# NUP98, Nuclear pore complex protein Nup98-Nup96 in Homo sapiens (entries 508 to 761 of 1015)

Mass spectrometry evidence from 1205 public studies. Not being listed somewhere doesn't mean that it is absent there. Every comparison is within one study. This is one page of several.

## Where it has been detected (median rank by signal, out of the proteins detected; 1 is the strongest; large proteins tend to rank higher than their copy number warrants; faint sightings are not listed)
  OMM2.5 cells; rank 1400 of 3400 (1 study)
  monocytes; rank 1400 of 3400 (2 studies, 1400 to 1500)
  conventional CD4+ T cells; rank 1400 of 3000 (1 study)
  AMO-1 cells; rank 1600 of 3900 (2 studies, 1100 to 2000)
  OVSAHO cells; rank 1800 of 5000 (1 study)
  umbilical cord blood; rank 1200 of 2200 (1 study)
  Ramos cells; rank 1700 of 4500 (5 studies, 890 to 1800)
  KURAMOCHI cells; rank 1800 of 5100 (1 study)
  ES-2 cells; rank 1800 of 4800 (1 study)
  skull bone marrow; rank 1700 of 4300 (1 study)
  Caki-1 cells; rank 1300 of 2800 (2 studies, 1300 to 1400)
  CD8+ T cells; rank 1300 of 2800 (2 studies, 1300 to 1400)
  vertebra bone marrow; rank 1900 of 5400 (1 study)
  anterior lens capsule; rank 1900 of 5500 (1 study)
  ACH-3P cells; rank 1300 of 2600 (1 study)
  PC-3 and PC-3M cells; rank 1300 of 2600 (1 study)
  brainstem organoids; rank 1400 of 3000 (1 study)
  SK-N-BE(2) cells; rank 2100 of 6600 (2 studies, 740 to 3400)
  DU145 cells; rank 2000 of 6200 (2 studies, 1800 to 2300)
  iPSC-derived cortical neurons; rank 1900 of 5500 (2 studies)
  iPSC-derived macrophages; rank 1900 of 5300 (3 studies, 1100 to 2100)
  neurons; rank 2000 of 5800 (1 study)
  dermal fibroblasts; rank 2000 of 5700 (8 studies, middle half 1900 to 2700)
  breast; rank 2100 of 6600 (2 studies, 1300 to 3000)
  Capan-2 cells; rank 1300 of 2400 (3 studies, 980 to 1400)
  prefrontal cortex; rank 2400 of 8500 (1 study)
  double-positive cells; rank 2000 of 5800 (1 study)
  ECRF24 cells; rank 1500 of 3300 (1 study)
  bone marrow mesenchymal progenitor cells; rank 1600 of 3500 (1 study)
  UPMM3 cells; rank 1500 of 3200 (1 study)
  epidermis; rank 1400 of 2600 (1 study)
  intrahepatic cholangiocarcinoma cell lines; rank 1400 of 2700 (1 study)
  H292 cells; rank 1100 of 1700 (1 study)
  Huh-7 Lunet cells; rank 1400 of 2700 (1 study)
  CD3+ T cells; rank 1500 of 3100 (1 study)
  skin-derived mast cells; rank 1700 of 4100 (1 study)
  kidney cortex; rank 2100 of 6200 (1 study)
  AGS cells; rank 2000 of 5300 (3 studies, 1300 to 2100)
  OKF6/TERT1 cells; rank 1700 of 4100 (1 study)
  WM-266-4 cells; rank 1300 of 2500 (1 study)
  BPH1 cells; rank 1100 of 1600 (1 study)
  craniopharyngioma; rank 1600 of 3600 (1 study)
  RD cells (Homo sapiens with Enterovirus A71); rank 1400 of 2600 (1 study)
  NIH:OVCAR-3 cells; rank 1900 of 4900 (1 study)
  placenta barrier model; rank 2300 of 7000 (1 study)
  exocrine pancreas; rank 2100 of 5800 (2 studies, 2000 to 2200)
  limbal epithelial stem cells; rank 1800 of 4100 (1 study)
  NCI-H2030 cells; rank 2100 of 5600 (2 studies, 1800 to 2400)
  trophectoderm stem cells; rank 1500 of 3000 (1 study)
  HGEK-16 gingival keratinocytes (Homo sapiens with Aggregatibacter aphrophilus); rank 1600 of 3300 (1 study)
  bone marrow mesenchymal stromal cells; rank 1900 of 4800 (2 studies, 1700 to 2100)
  epidermis of skin equivalent; rank 1700 of 3700 (1 study)
  Huh7 xenograft tumor (Homo sapiens with Mus musculus); rank 1900 of 4400 (1 study)
  tonsil; rank 2000 of 5000 (1 study)
  aortic smooth muscle cells; rank 2000 of 5300 (1 study)
  bronchial epithelial cells; rank 1900 of 4600 (2 studies, 1200 to 2600)
  SUIT-2 cells; rank 1400 of 2500 (1 study)
  colon mucosa; rank 1900 of 4600 (2 studies, 1800 to 2000)
  brain organoids (Homo sapiens with Oropouche virus); rank 2000 of 5200 (1 study)
  colorectal adenoma; rank 2000 of 5200 (2 studies, 2000 to 2100)
  skeletal muscle myotubes; rank 1700 of 3400 (2 studies, 1600 to 1700)
  Purkinje cells; rank 1700 of 3400 (1 study)
  monocytes (Homo sapiens with Zika virus); rank 1500 of 2800 (1 study)
  2102Ep cells; rank 1600 of 3200 (1 study)
  gingival fibroblasts (Homo sapiens with Human alphaherpesvirus 1); rank 2100 of 5200 (1 study)
  low-density neutrophils; rank 1600 of 3200 (1 study)
  SeAx cells; rank 1700 of 3500 (1 study)
  H226 cells; rank 1600 of 3100 (1 study)
  pelvis; rank 2100 of 5400 (1 study)
  pancreatic stellate cells; rank 1900 of 4200 (1 study)
  stem cell-derived islets; rank 2000 of 4700 (1 study)
  NCI-H838 cells; rank 1600 of 3100 (1 study)
  HSC-6 cells; rank 1700 of 3200 (1 study)
  choroid plexus organoids; rank 2300 of 6300 (1 study)
  SU-DIPGXIII cells; rank 1500 of 2600 (1 study)
  neuroepithelial stem cells; rank 1700 of 3200 (1 study)
  white matter; rank 2400 of 6900 (1 study)
  Hs 766T cells; rank 1400 of 2400 (2 studies, 1400 to 1500)
  kidney tubulointerstitium; rank 2400 of 6800 (1 study)
  podocytes; rank 1600 of 2900 (1 study)
  92-1 cells; rank 1600 of 2900 (1 study)
  vertebra; rank 2200 of 5700 (1 study)
  pancreas; rank 2400 of 6200 (3 studies, 2300 to 2900)
  HPDE cells; rank 1500 of 2500 (1 study)
  skull; rank 1900 of 4200 (2 studies, 1700 to 2100)
  kidney tubules; rank 2100 of 5000 (1 study)
  soleus muscle; rank 2100 of 4700 (2 studies, 2000 to 2100)
  colorectal tumor; rank 2200 of 5100 (4 studies, 1900 to 3200)
  LX-2 cells; rank 2600 of 7300 (2 studies, 1200 to 3900)
  MCF7-TR cells; rank 1700 of 3100 (1 study)
  NCI-H292 cells; rank 1400 of 2000 (1 study)
  adipose-derived stem cells; rank 1700 of 3100 (1 study)
  SK-N-BE(2)-C cells; rank 2100 of 4700 (1 study)
  LGG275 astrocytoma cells; rank 2200 of 5300 (1 study)
  PANC-1 and stellate cell co-culture; rank 1400 of 2200 (1 study)
  neutrophils; rank 1700 of 3200 (3 studies, 1600 to 2600)
  blood neutrophils; rank 1900 of 4000 (7 studies, 1400 to 2200)
  blastocyst; rank 2300 of 5800 (1 study)
  HGEK-16 gingival keratinocytes; rank 1700 of 3100 (1 study)
  hepatocytes; rank 2100 of 4600 (4 studies, 1800 to 2700)
  skin; rank 1900 of 3700 (7 studies, 1300 to 2200)
  nasal epithelium ALI culture (Homo sapiens with Severe acute respiratory syndrome coronavirus 2); rank 2100 of 4300 (1 study)
  SCC-25 cells; rank 1800 of 3300 (1 study)
  HGEK-16 gingival keratinocytes (Homo sapiens with Aggregatibacter aphrophilus with Aggregatibacter actinomycetemcomitans); rank 1800 of 3300 (1 study)
  OCI-AML3 cells; rank 2100 of 4300 (3 studies, 780 to 2700)
  nasal epithelium ALI culture; rank 2100 of 4300 (1 study)
  SK-HEP-1 cells; rank 1900 of 3600 (1 study)
  QH cells; rank 1900 of 3500 (1 study)
  intestinal organoid monolayers (Homo sapiens with microbial community); rank 2600 of 6300 (1 study)
  786-O cells; rank 1500 of 2200 (1 study)
  UPMM2 cells; rank 1800 of 3000 (1 study)
  CD8+ T cell clones; rank 1700 of 2800 (1 study)
  thoracic aorta; rank 2700 of 6800 (1 study)
  differentiated neurons; rank 1800 of 3200 (1 study)
  BLM cells; rank 2900 of 7700 (1 study)
  intestine; rank 1700 of 2600 (1 study)
  patient-derived glioblastoma cells; rank 2100 of 4100 (1 study)
  pancreatic tumor epithelium; rank 1900 of 3200 (1 study)
  ileum; rank 2000 of 3500 (1 study)
  CaOV3 cells; rank 2400 of 5000 (1 study)
  intermediate monocytes; rank 2100 of 4100 (1 study)
  bile duct; rank 2300 of 4600 (1 study)
  heart left ventricle; rank 2800 of 6800 (2 studies, 2700 to 2800)
  THP-1 cells (Homo sapiens with Mycobacterium marinum); rank 1800 of 3100 (1 study)
  mature monocyte-derived dendritic cells; rank 2100 of 3800 (1 study)
  myospheres; rank 1700 of 2500 (1 study)
  metastatic pancreatic ductal adenocarcinoma tumor; rank 2800 of 7000 (1 study)
  colon; rank 2300 of 4400 (5 studies, 1600 to 2700)
  pheochromocytoma cells; rank 2000 of 3600 (1 study)
  macrophages; rank 2000 of 3600 (2 studies, 1800 to 2300)
  NCI-H1975 cells; rank 2500 of 5500 (2 studies, 1700 to 3400)
  skin mast cells; rank 1800 of 2900 (1 study)
  transplanted colon organoids; rank 2300 of 4700 (1 study)
  HGEK-16 gingival keratinocytes (Homo sapiens with Aggregatibacter actinomycetemcomitans); rank 2000 of 3300 (1 study)
  NCI-H1650 cells; rank 2000 of 3300 (1 study)
  patient-derived tumoroids; rank 2800 of 6600 (1 study)
  adipose tissue mast cells; rank 1900 of 3000 (1 study)
  C3A cells; rank 2000 of 3400 (1 study)
  spleen; rank 2000 of 3200 (1 study)
  jejunal enteroids; rank 2900 of 6700 (1 study)
  microglia; rank 3000 of 7200 (1 study)
  myoblasts; rank 2000 of 3400 (1 study)
  HFF cells infected with parasites (Toxoplasma gondii with Homo sapiens); rank 2200 of 4000 (1 study)
  subcutaneous adipose tissue; rank 2400 of 4800 (2 studies, 1800 to 3000)
  diffuse intrinsic pontine glioma cells; rank 1800 of 2600 (1 study)
  SK-MEL-239 cells; rank 2400 of 4700 (1 study)
  amniotic fluid cells; rank 1800 of 2700 (1 study)
  intestinal epithelial cell monolayers; rank 2600 of 5500 (1 study)
  monocyte-derived macrophages; rank 2700 of 5800 (5 studies, 310 to 3100)
  circulating osteoprogenitor cells; rank 1900 of 2900 (1 study)
  Caki-2 cells; rank 2000 of 3300 (1 study)
  cardiac organoids; rank 2600 of 5200 (2 studies)
  myoblasts (Homo sapiens with Zika virus); rank 2100 of 3300 (1 study)
  bone marrow stromal stem cells; rank 2200 of 3700 (1 study)
  colon goblet cells; rank 3000 of 6800 (1 study)
  coronary artery smooth muscle cells; rank 2200 of 3600 (2 studies)
  jejunal enterocytes; rank 2900 of 6200 (1 study)
  glioblastoma primary cells; rank 2100 of 3200 (1 study)
  brown adipocytes; rank 2100 of 3100 (1 study)
  kidney; rank 2500 of 4500 (3 studies, 1700 to 2600)
  liver; rank 2600 of 4900 (12 studies, middle half 2000 to 3400)
  mature monocyte-derived dendritic cells (Homo sapiens with human herpesvirus 1); rank 2300 of 3800 (1 study)
  skin organoid epidermis; rank 3200 of 7100 (1 study)
  cardiac microtissue; rank 2200 of 3300 (1 study)
  IMR-90 cells; rank 3300 of 7500 (1 study)
  SK-MEL-147 cells; rank 3400 of 8000 (1 study)
  RCC4 cells; rank 3000 of 6300 (1 study)
  thyroid gland; rank 2500 of 4100 (2 studies, 2400 to 2500)
  brain; rank 2800 of 5100 (3 studies, 2200 to 2900)
  dental pulp stem cells; rank 2600 of 4400 (1 study)
  3D bone model; rank 2200 of 3300 (1 study)
  cardiac fibroblasts; rank 2500 of 3900 (1 study)
  urinary bladder; rank 2600 of 4600 (1 study)
  HEK293A cells; rank 2600 of 4400 (1 study)
  2-cell embryo; rank 3100 of 6100 (1 study)
  JSQ-3 cells; rank 2300 of 3300 (1 study)
  ABC-1 cells; rank 2300 of 3300 (1 study)
  stem cell-derived cardiomyocyte aggregates; rank 2600 of 4000 (1 study)
  mammary xenograft tumor (Homo sapiens with Mus musculus); rank 3700 of 8100 (1 study)
  femoral artery; rank 2500 of 3600 (1 study)
  skeletal muscle; rank 2900 of 4900 (2 studies, 2600 to 3200)
  cultured adipocytes; rank 3200 of 6000 (1 study)
  intracellular in epithelial cells (Pseudomonas aeruginosa with Homo sapiens); rank 2700 of 4200 (1 study)
  right atrium; rank 3100 of 5200 (2 studies, 2700 to 3500)
  jejunal mucosa; rank 3400 of 6400 (1 study)
  monocyte-derived mature dendritic cells; rank 2700 of 3900 (1 study)
  monocyte-derived mature dendritic cells (Homo sapiens with Human alphaherpesvirus 1); rank 2700 of 3900 (1 study)
  interventricular septum; rank 3200 of 5400 (1 study)
  myotubes; rank 3000 of 4800 (1 study)
  carotid atherosclerotic plaque; rank 3000 of 4400 (1 study)
  iPSC-derived midbrain dopaminergic neurons; rank 3900 of 6800 (2 studies, 3800 to 3900)
  left atrium; rank 3500 of 5300 (1 study)
  left ventricle; rank 3900 of 6700 (2 studies, 3700 to 4100)
  myocardium; rank 3700 of 6000 (1 study)
  cerebral cortex; rank 3800 of 6100 (2 studies, 3800 to 3900)
  hippocampus; rank 3700 of 5300 (1 study)
  hippocampal graft (Homo sapiens with Mus musculus); rank 4700 of 7600 (1 study)

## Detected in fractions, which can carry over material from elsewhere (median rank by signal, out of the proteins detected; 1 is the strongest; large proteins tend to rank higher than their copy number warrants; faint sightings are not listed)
  RPE1 cells, chromatin; rank 66 of 4600 (1 study)
  HEK293 cells, chromatin; rank 150 of 4500 (1 study)
  BLaER1 cells, chromatin; rank 180 of 4800 (1 study)
  fibroblasts, nucleus; rank 220 of 6600 (1 study)
  fibroblasts, nucleus (Homo sapiens with Murine respirovirus); rank 220 of 6600 (1 study)
  Huh7 cells, nucleus; rank 220 of 4200 (1 study)
  KBM-7 cells, chromatin; rank 200 of 3200 (1 study)
  MOLM-13 cells, mitochondria; rank 180 of 2100 (1 study)
  PC-3 cells, membranes; rank 300 of 4600 (1 study)
  HL-60 cells, nucleus; rank 170 of 1300 (1 study)
  PC-3 cells, extracellular vesicles; rank 300 of 3600 (1 study)
  HEK293 cells, Sarkosyl-soluble fraction; rank 320 of 3300 (1 study)
  HCT116 cells, nucleus; rank 320 of 3100 (4 studies, 82 to 850)
  keratinocytes, integrin adhesion complexes; rank 220 of 1500 (1 study)
  foreskin fibroblasts, nucleus; rank 400 of 4500 (1 study)
  U2OS cells, microtubule-enriched residue; rank 340 of 2800 (1 study)
  K562 cells, NP-40-soluble fraction; rank 470 of 5400 (1 study)
  MDS-L cells, nucleus; rank 340 of 2400 (1 study)
  U2OS cells, chromatin; rank 420 of 3600 (2 studies, 320 to 520)
  HEK293 cells, nucleoplasm; rank 460 of 3400 (1 study)
  fetal cortex cerebroids, insoluble extracellular matrix fraction; rank 400 of 2500 (1 study)
  Huh7 cells, polysomes; rank 280 of 1100 (1 study)
  HEK293T cells, SEC61b-positive ER membrane vesicles; rank 370 of 1700 (1 study)
  HEK293F cells, nucleus; rank 650 of 5100 (1 study)
  U2OS cells, nucleus; rank 510 of 3100 (1 study)
  naive pluripotent stem cells, chromatin; rank 820 of 5600 (1 study)
  iPSC-derived cardiac fibroblast matrix, decellularized extracellular matrix; rank 840 of 5700 (1 study)
  HEK293 cells, polysome fractions 11-20; rank 530 of 2300 (1 study)
  glioblastoma cells, mitochondria-associated membranes; rank 980 of 7500 (1 study)
  RPMI 8226 cells, cell surface; rank 660 of 3400 (1 study)
  HEK293T cells, REEP5-positive ER membrane vesicles; rank 730 of 3700 (1 study)
  ARH-77 cells, cell surface; rank 610 of 2500 (1 study)
  RS4;11 cells, cell surface; rank 650 of 2600 (1 study)
  kidney organoids, cellular fraction; rank 840 of 4100 (1 study)
  KOPN-8 cells, cell surface; rank 610 of 2100 (1 study)
  MDA-MB-231 cells, nucleus; rank 910 of 4600 (1 study)
  AMO-1 cells, cell surface; rank 710 of 2600 (1 study)
  fibroblasts, organelles; rank 1200 of 6700 (1 study)
  LNCaP cells, extracellular vesicles; rank 880 of 3800 (1 study)
  BEL-1 cells, cell surface; rank 680 of 2300 (1 study)
  engineered vascular tissue, ECM-enriched extract (guanidine); rank 1300 of 7800 (1 study)
  pancreatic cancer cell lines, nucleus; rank 780 of 2800 (1 study)
  H1299 cells, nuclear inclusions; rank 870 of 3300 (1 study)
  virions (Zaire ebolavirus with Homo sapiens); rank 910 of 3300 (1 study)
  HEK293 cells, mitochondria; rank 1400 of 6900 (3 studies, 830 to 1700)
  fibroblasts, organelles (Homo sapiens with Murine respirovirus); rank 1300 of 6700 (1 study)
  SU-DHL-5 cells, chromatin; rank 960 of 3400 (1 study)
  HBEC34-KT cells, culture medium; rank 1200 of 5000 (1 study)
  K562 cells, lysosomal insoluble fraction; rank 1000 of 3600 (1 study)
  kidney organoids, extracellular matrix; rank 1000 of 3500 (1 study)
  Jurkat cells, extracellular vesicles; rank 1200 of 4600 (1 study)
  Huh7 cells, cytoplasm; rank 1300 of 5700 (1 study)
  fibroblasts, cytosol; rank 1500 of 6100 (1 study)
  HEK293T cells, microsomes; rank 1500 of 6400 (1 study)
  IMR-90 cells, insoluble fraction; rank 1700 of 7300 (1 study)
  fibroblasts, cytosol (Homo sapiens with Murine respirovirus); rank 1700 of 5900 (1 study)
  A549 cells, late endosomes (Homo sapiens with Influenza A virus); rank 1900 of 7200 (1 study)